PG 18:2_20:3

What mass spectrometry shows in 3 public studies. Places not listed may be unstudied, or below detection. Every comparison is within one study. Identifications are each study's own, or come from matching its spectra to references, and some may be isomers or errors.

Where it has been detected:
- liver (Mus musculus): 2 studies
- heart (Mus musculus): 1 study

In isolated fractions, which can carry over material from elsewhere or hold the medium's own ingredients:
- heart, mitochondria (Mus musculus): 1 study

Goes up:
- chronic 10% CCl4 vs olive oil control — liver of adult male mice — 3.9-fold (n=6)